## Saccharomyces cerevisiae TAL1 Transaldolase

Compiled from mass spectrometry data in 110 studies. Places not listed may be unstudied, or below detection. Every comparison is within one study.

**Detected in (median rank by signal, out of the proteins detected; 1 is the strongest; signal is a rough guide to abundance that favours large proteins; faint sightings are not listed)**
meiotic cells	rank 82 of 2600 (1 study)
cultured cells	rank 120 of 2800 (97 studies, middle half 72 to 170)
colonies	rank 180 of 2500 (1 study)
yeast bread (Triticum aestivum with Saccharomyces cerevisiae)	rank 260 of 1400 (1 study)

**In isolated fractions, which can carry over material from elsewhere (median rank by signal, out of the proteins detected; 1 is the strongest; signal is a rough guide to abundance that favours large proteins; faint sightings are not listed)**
cultured cells, carbonate-washed membranes	rank 90 of 2900 (1 study)
cultured cells, soluble fraction	rank 120 of 2200 (4 studies, 81 to 170)
cultured cells, cytosol	rank 150 of 2600 (1 study)
cultured cells, vacuoles	rank 120 of 1200 (3 studies, 94 to 120)
cultured cells, monosome fraction F1	rank 120 of 1000 (1 study)
cultured cells, crude membranes	rank 240 of 3500 (1 study)
cultured cells, polysome fraction F2 (disomes)	rank 130 of 920 (1 study)
cultured cells, insoluble fraction	rank 270 of 3000 (2 studies, 170 to 380)
cultured cells, ER membranes, Rtn1 immunoisolation	rank 240 of 2300 (1 study)
cultured cells, polysome fraction F3	rank 150 of 840 (1 study)
cultured cells, polysome fraction F4	rank 150 of 810 (1 study)
cultured cells, ER membranes, Elo3 immunoisolation	rank 250 of 2100 (1 study)
cultured cells, nucleus	rank 310 of 3300 (1 study)
cultured cells, heavy polysome fraction F5	rank 150 of 680 (1 study)
cultured cells, mitochondria	rank 380 of 3300 (2 studies, 270 to 490)
cultured cells, 24,000 g pellet	rank 390 of 3400 (1 study)
cultured cells, 12,000 g pellet	rank 410 of 3600 (1 study)
cultured cells, 1,000 g pellet	rank 450 of 3900 (1 study)
cultured cells, 3,000 g pellet	rank 460 of 3900 (1 study)
cultured cells, 6,000 g pellet	rank 560 of 4000 (1 study)
cultured cells, 78,000 g pellet	rank 530 of 2800 (1 study)
cultured cells, chromatin	rank 840 of 4300 (2 studies, 750 to 920)

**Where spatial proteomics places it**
cytosol	yeast cells

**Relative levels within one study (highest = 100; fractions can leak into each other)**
fractions of cultured cells: carbonate-washed membranes 100, whole 91, ER membranes, Rtn1 immunoisolation 88, crude membranes 53
fractions of cultured cells: cytosol 100, 3,000 g pellet 28, 1,000 g pellet 26, 12,000 g pellet 20, down to 78,000 g pellet 11

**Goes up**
42 °C for 60 min vs 25 °C, Hsf1-depleted Msn2/4-deleted cells — Saccharomyces cerevisiae cells — 1.7x (n=3)
37 °C for 60 min vs 25 °C, Hsf1-depleted Msn2/4-deleted cells — Saccharomyces cerevisiae cells — 1.5x (n=3)
Hsf1 depletion with Msn2/Msn4 deletion vs wild type, at 37 °C for 60 min — Saccharomyces cerevisiae cells — 1.6x (n=3)
desiccated and rehydrated soluble fraction vs total lysate — clarified lysate of Saccharomyces cerevisiae BY4742 cells from log-phase culture — 2.3x (n=3)

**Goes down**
nitrogen limitation (C/N 30) vs carbon limitation — Saccharomyces cerevisiae chemostat cultures at dilution rate 0.2 per hour — 1.4x (n=2)
nitrogen limitation (C/N 50) vs carbon limitation — Saccharomyces cerevisiae chemostat cultures at dilution rate 0.2 per hour — 1.3x (n=2)
0.45 mM H2O2 (15 min) vs untreated, monosome fraction — sucrose gradient fractions of formaldehyde-crosslinked cytoplasmic extracts from Saccharomyces cerevisiae BY4741 cells — 2.7x (n=4)
10 mM 3-AT (15 min) vs untreated, monosome fraction — sucrose gradient fractions of formaldehyde-crosslinked cytoplasmic extracts from Saccharomyces cerevisiae BY4741 cells — 2.1x (n=4)
oleate vs glucose as carbon source — whole cells of Saccharomyces cerevisiae strain BY4741 — 1.7x (n=4)

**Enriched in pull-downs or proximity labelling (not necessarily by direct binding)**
HA-PUB1 mutant N pull-down vs background control pull-down — anti-HA pull-downs from Saccharomyces cerevisiae cell lysates — 3.7x (n=5)

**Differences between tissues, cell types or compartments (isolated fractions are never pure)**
pellet vs supernatant fraction, unstressed — high-speed sedimentation fractions of cross-linked lysate of Saccharomyces cerevisiae cells expressing Myc-tagged Tpk3 — 37x lower (n=3)

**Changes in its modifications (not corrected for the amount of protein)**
S2 phosphorylation (P15019): rapamycin for 1 h vs untreated, in npr1 deletion cells — Saccharomyces cerevisiae cells grown in synthetic dextrose complete medium — 1.7x higher (n=3)
S238 phosphorylation (P15019): 8 days of starvation vs exponential growth, both untreated — Saccharomyces cerevisiae cells grown in SD medium — quantified only in day 8 untreated (n=3)